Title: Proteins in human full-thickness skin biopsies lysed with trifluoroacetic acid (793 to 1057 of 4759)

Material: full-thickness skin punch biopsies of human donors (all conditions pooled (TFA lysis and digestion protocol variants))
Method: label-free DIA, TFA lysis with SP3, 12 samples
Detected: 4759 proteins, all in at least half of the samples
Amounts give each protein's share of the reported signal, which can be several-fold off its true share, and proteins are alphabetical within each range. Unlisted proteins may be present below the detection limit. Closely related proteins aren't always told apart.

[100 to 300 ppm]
Apolipoprotein A-II (APOA2)
Huntingtin (HTT)
Keratin, type I cytoskeletal 18 (KRT18)
Lamin-B1 (LMNB1)
Microtubule-actin cross-linking factor 1, isoforms 1/2/3/4/5 (MACF1)
6-phosphogluconate dehydrogenase, decarboxylating (PGD)
Protein phosphatase 1 regulatory subunit 12A (PPP1R12A)
RNA-binding motif protein, X chromosome (RBMX)
Septin-11 (SEPTIN11)

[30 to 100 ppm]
Very long-chain specific acyl-CoA dehydrogenase, mitochondrial (ACADVL)
Aconitate hydratase, mitochondrial (ACO2)
Low molecular weight phosphotyrosine protein phosphatase (ACP1)
Alpha-centractin (ACTR1A)
Adenylate kinase isoenzyme 1 (AK1)
Aldo-keto reductase family 1 member B1 (AKR1B1)
Aldo-keto reductase family 1 member C2 (AKR1C2)
Aflatoxin B1 aldehyde reductase member 2 (AKR7A2)
Delta-aminolevulinic acid dehydratase (ALAD)
Delta-1-pyrroline-5-carboxylate dehydrogenase, mitochondrial (ALDH4A1)
Ankyrin repeat domain-containing protein 35 (ANKRD35)
AP-1 complex subunit gamma-1 (AP1G1)
DNA repair nuclease/redox regulator APEX1 (APEX1)
DCC-interacting protein 13-alpha (APPL1)
ADP-ribosylation factor 6 (ARF6)
PRA1 family protein 3 (ARL6IP5)
ADP-ribosylation factor-like protein 8B (ARL8B)
Actin-related protein 2/3 complex subunit 1A (ARPC1A)
Actin-related protein 2/3 complex subunit 1B (ARPC1B)
Acid ceramidase (ASAH1)
ATPase family AAA domain-containing protein 3A (ATAD3A)
Atlastin-3 (ATL3)
Plasma membrane calcium-transporting ATPase 4 (ATP2B4)
ATP synthase F(0) complex subunit e, mitochondrial (ATP5ME)
ATP synthase F(0) complex subunit k, mitochondrial (ATP5MK)
Barrier-to-autointegration factor (BANF1)
Dehydrogenase/reductase SDR family member 6 (BDH2)
Bisphosphoglycerate mutase (BPGM)
Complement C1q subcomponent subunit C (C1QC)
Complement C1s subcomponent (C1S)
Complement C4-A (C4A)
C4b-binding protein alpha chain (C4BPA)
Complement C5 (C5)
Calpain-2 catalytic subunit (CAPN2)
Calpain small subunit 1 (CAPNS1)
F-actin-capping protein subunit alpha-1 (CAPZA1)
Chromobox protein homolog 3 (CBX3)
T-complex protein 1 subunit gamma (CCT3)
T-complex protein 1 subunit epsilon (CCT5)
T-complex protein 1 subunit zeta (CCT6A)
T-complex protein 1 subunit eta (CCT7)
Monocyte differentiation antigen CD14 (CD14)
CD151 antigen (CD151)
Cadherin-1 (CDH1)
Putative inactive carboxylesterase 4 (CES1P1)
Chromodomain-helicase-DNA-binding protein 4 (CHD4)
Cold-inducible RNA-binding protein (CIRBP)
CDGSH iron-sulfur domain-containing protein 1 (CISD1)
Cytoskeleton-associated protein 4 (CKAP4)
CAP-Gly domain-containing linker protein 1 (CLIP1)
Cytosolic non-specific dipeptidase (CNDP2)
2',3'-cyclic-nucleotide 3'-phosphodiesterase (CNP)
Cochlin (COCH)
Collagen alpha-1(XVIII) chain (COL18A1)
Copine-3 (CPNE3)
Cellular retinoic acid-binding protein 2 (CRABP2)
Cysteine-rich protein 1 (CRIP1)
Casein kinase I isoform alpha (CSNK1A1)
Cystatin-M (CST6)
Cathepsin B (CTSB)
Cytochrome c1, heme protein, mitochondrial (CYC1)
Cytoplasmic FMR1-interacting protein 1 (CYFIP1)
Acyl-CoA-binding protein (DBI)
Drebrin-like protein (DBNL)
Dynactin subunit 5 (DCTN5)
Putative hydrolase DDAH2 (DDAH2)
DNA damage-binding protein 1 (DDB1)
DNA damage-binding protein 2 (DDB2)
Probable ATP-dependent RNA helicase DDX6 (DDX6)
2,4-dienoyl-CoA reductase [(3E)-enoyl-CoA-producing], mitochondrial (DECR1)
Desmin (DES)
Dihydrolipoyl dehydrogenase, mitochondrial (DLD)
DnaJ homolog subfamily A member 2 (DNAJA2)
DnaJ homolog subfamily C member 13 (DNAJC13)
Dipeptidyl peptidase 2 (DPP7)
Desmoglein-3 (DSG3)
Dystonin (DST)
Enoyl-CoA hydratase, mitochondrial (ECHS1)
Eukaryotic translation initiation factor 3 subunit A (EIF3A)
Eukaryotic translation initiation factor 3 subunit E (EIF3E)
Eukaryotic translation initiation factor 3 subunit G (EIF3G)
Eukaryotic translation initiation factor 4H (EIF4H)
Eukaryotic translation initiation factor 5 (EIF5)
ELAV-like protein 1 (ELAVL1)
Endoplasmic reticulum aminopeptidase 1 (ERAP1)
Endoplasmic reticulum resident protein 29 (ERP29)
Electron transfer flavoprotein subunit alpha, mitochondrial (ETFA)
Coagulation factor XII (F12)
Acyl-CoA 6-desaturase (FADS2)
rRNA 2'-O-methyltransferase fibrillarin (FBL)
Fibulin-2 (FBLN2)
Farnesyl pyrophosphate synthase (FDPS)
Four and a half LIM domains protein 1 (FHL1)
Peptidyl-prolyl cis-trans isomerase FKBP4 (FKBP4)
Peptidyl-prolyl cis-trans isomerase FKBP9 (FKBP9)
Ferritin light chain (FTL)
Lysosomal alpha-glucosidase (GAA)
Glutaryl-CoA dehydrogenase, mitochondrial (GCDH)
Glutamate--cysteine ligase catalytic subunit (GCLC)
Rab GDP dissociation inhibitor alpha (GDI1)
GDP-L-fucose synthase (GFUS)
Ganglioside GM2 activator (GM2A)
Glucosamine-6-phosphate deaminase 1 (GNPDA1)
Glutathione peroxidase 1 (GPX1)
Glyoxylate reductase/hydroxypyruvate reductase (GRHPR)
Eukaryotic peptide chain release factor GTP-binding subunit ERF3A (GSPT1)
HLA class II histocompatibility antigen, DP beta 1 chain (HLA-DPB1)
HLA class II histocompatibility antigen, DR alpha chain (HLA-DRA)
Heterogeneous nuclear ribonucleoprotein A0 (HNRNPA0)
Heterogeneous nuclear ribonucleoprotein F (HNRNPF)
Heterogeneous nuclear ribonucleoprotein H (HNRNPH1)
Heterogeneous nuclear ribonucleoprotein H2 (HNRNPH2)
Immunoglobulin heavy constant alpha 2 (IGHA2)
Immunoglobulin heavy variable 1-2 (IGHV1-2)
Immunoglobulin heavy variable 2-70D (IGHV2-70D)
Immunoglobulin heavy variable 3-64D (IGHV3-64D)
Immunoglobulin lambda variable 1-51 (IGLV1-51)
Immunoglobulin lambda variable 3-10 (IGLV3-10)
Immunoglobulin lambda variable 8-61 (IGLV8-61)
Interleukin-1 receptor antagonist protein (IL1RN)
Interleukin enhancer-binding factor 3 (ILF3)
Inositol monophosphatase 2 (IMPA2)
Integrin alpha-6 (ITGA6)
Integrin beta-4 (ITGB4)
Inositol 1,4,5-trisphosphate-gated calcium channel ITPR3 (ITPR3)
Involucrin (IVL)
Immunoglobulin J chain (JCHAIN)
KH domain-containing, RNA-binding, signal transduction-associated protein 1 (KHDRBS1)
Plasma kallikrein (KLKB1)
Importin subunit beta-1 (KPNB1)
Keratin, type I cytoskeletal 25 (KRT25)
Keratin, type II cytoskeletal 3 (KRT3)
Kinectin (KTN1)
Laminin subunit alpha-5 (LAMA5)
Laminin subunit beta-2 (LAMB2)
Laminin subunit gamma-1 (LAMC1)
Glutathione S-transferase LANCL1 (LANCL1)
Lon protease homolog, mitochondrial (LONP1)
Loricrin (LORICRIN)
Lipopolysaccharide-responsive and beige-like anchor protein (LRBA)
Leucine-rich alpha-2-glycoprotein (LRG1)
Leucine-rich repeat-containing protein 57 (LRRC57)
Leukotriene A-4 hydrolase (LTA4H)
Core histone macro-H2A.2 (MACROH2A2)
Microtubule-associated protein 4 (MAP4)
Matrin-3 (MATR3)
Major vault protein (MVP)
Myosin-10 (MYH10)
Myosin regulatory light chain 12B (MYL12B/MYL12A)
Unconventional myosin-Ic (MYO1C)
N-acetyl-D-glucosamine kinase (NAGK)
Asparagine--tRNA ligase, cytoplasmic (NARS1)
NADH dehydrogenase [ubiquinone] 1 alpha subcomplex subunit 10, mitochondrial (NDUFA10)
NHL repeat-containing protein 2 (NHLRC2)
Protein NipSnap homolog 2 (NIPSNAP2)
Non-POU domain-containing octamer-binding protein (NONO)
Puromycin-sensitive aminopeptidase (NPEPPS)
Nuclear pore complex protein Nup133 (NUP133)
Nuclear pore complex protein Nup93 (NUP93)
Polyadenylate-binding protein 1 (PABPC1)
Procollagen C-endopeptidase enhancer 1 (PCOLCE)
Programmed cell death protein 4 (PDCD4)
Programmed cell death protein 6 (PDCD6)
Programmed cell death 6-interacting protein (PDCD6IP)
Pyruvate dehydrogenase E1 component subunit alpha, somatic form, mitochondrial (PDHA1)
Pyruvate dehydrogenase E1 component subunit beta, mitochondrial (PDHB)
Protein disulfide-isomerase A5 (PDIA5)
Protein disulfide-isomerase A6 (PDIA6)
Platelet endothelial cell adhesion molecule (PECAM1)
ATP-dependent 6-phosphofructokinase, liver type (PFKL)
6-phosphogluconolactonase (PGLS)
N-acetylmuramoyl-L-alanine amidase (PGLYRP2)
Phosphopentomutase (PGM2)
Membrane-associated progesterone receptor component 1 (PGRMC1)
Membrane-associated progesterone receptor component 2 (PGRMC2)
Phospholipase A2, membrane associated (PLA2G2A)
Plasminogen receptor (KT) (PLGRKT)
Perilipin-2 (PLIN2)
Podocan (PODN)
Serine/threonine-protein phosphatase 2A catalytic subunit beta isoform (PPP2CB)
Serine/threonine-protein phosphatase 2A 56 kDa regulatory subunit delta isoform (PPP2R5D)
Thioredoxin-dependent peroxide reductase, mitochondrial (PRDX3)
Peroxiredoxin-4 (PRDX4)
Pre-mRNA-processing factor 19 (PRPF19)
Peroxiredoxin-like 2A (PRXL2A)
Phosphoserine aminotransferase (PSAT1)
Proteasome subunit alpha type-3 (PSMA3)
Proteasome subunit beta type-2 (PSMB2)
Proteasome subunit beta type-3 (PSMB3)
Proteasome subunit beta type-4 (PSMB4)
26S proteasome regulatory subunit 4 (PSMC1)
26S proteasome non-ATPase regulatory subunit 1 (PSMD1)
26S proteasome non-ATPase regulatory subunit 11 (PSMD11)
26S proteasome non-ATPase regulatory subunit 6 (PSMD6)
Proteasome activator complex subunit 1 (PSME1)
Proteasome inhibitor PI31 subunit (PSMF1)
Serine/threonine-protein phosphatase 2A activator (PTPA)
Poly(U)-binding-splicing factor PUF60 (PUF60)
Ras-related protein Rab-25 (RAB25)
Ras-related protein Rab-2A (RAB2A)
Rab3 GTPase-activating protein non-catalytic subunit (RAB3GAP2)
UV excision repair protein RAD23 homolog B (RAD23B)
Ran-specific GTPase-activating protein (RANBP1)
Ran-binding protein 3 (RANBP3)
Histone-binding protein RBBP7 (RBBP7)
Protein RCC2 (RCC2)
Receptor expression-enhancing protein 5 (REEP5)
Replication protein A 70 kDa DNA-binding subunit (RPA1)
Large ribosomal subunit protein uL29 (RPL35)
Dolichyl-diphosphooligosaccharide--protein glycosyltransferase subunit 1 (RPN1)
Small ribosomal subunit protein uS15 (RPS13)
Small ribosomal subunit protein eS17 (RPS17)
Protein S100-A16 (S100A16)
Protein S100-A7 (S100A7)
Protein S100-A9 (S100A9)
Deoxynucleoside triphosphate triphosphohydrolase SAMHD1 (SAMHD1)
Small COPII coat GTPase SAR1A (SAR1A)
Serpin B12 (SERPINB12)
Serpin B6 (SERPINB6)
Mitochondrial 2-oxoglutarate/malate carrier protein (SLC25A11)
Mitochondrial adenyl nucleotide antiporter SLC25A24 (SLC25A24)
ADP/ATP translocase 3 (SLC25A6)
SAFB-like transcription modulator (SLTM)
U5 small nuclear ribonucleoprotein 200 kDa helicase (SNRNP200)
Small nuclear ribonucleoprotein Sm D1 (SNRPD1)
Small nuclear ribonucleoprotein Sm D3 (SNRPD3)
Sorting nexin-2 (SNX2)
Spectrin beta chain, non-erythrocytic 2 (SPTBN2)
Serine/arginine-rich splicing factor 6 (SRSF6)
Serine/arginine-rich splicing factor 9 (SRSF9)
Lupus La protein (SSB)
Translocon-associated protein subunit alpha (SSR1)
Translocon-associated protein subunit delta (SSR4)
Activated RNA polymerase II transcriptional coactivator p15 (SUB1)
Succinate--CoA ligase [ADP/GDP-forming] subunit alpha, mitochondrial (SUCLG1)
Heterogeneous nuclear ribonucleoprotein Q (SYNCRIP)
TATA-binding protein-associated factor 2N (TAF15)
TAR DNA-binding protein 43 (TARDBP)
Protein-glutamine gamma-glutamyltransferase E (TGM3)
Transmembrane emp24 domain-containing protein 10 (TMED10)
182 kDa tankyrase-1-binding protein (TNKS1BP1)
Tumor protein D54 (TPD52L2)
Translationally-controlled tumor protein (TPT1)
Translin (TSN)
Translocator protein (TSPO)
Thioredoxin domain-containing protein 17 (TXNDC17)
Thioredoxin-like protein 1 (TXNL1)
UTP--glucose-1-phosphate uridylyltransferase (UGP2)
Cytochrome b-c1 complex subunit 9 (UQCR10)
Cytochrome b-c1 complex subunit Rieske, mitochondrial (UQCRFS1)
Ubiquitin carboxyl-terminal hydrolase 14 (USP14)
Ubiquitin carboxyl-terminal hydrolase 5 (USP5)
Ubiquitin carboxyl-terminal hydrolase 9X (USP9X)
Versican core protein (VCAN)
Vacuolar protein sorting-associated protein 35 (VPS35)
Exportin-1 (XPO1)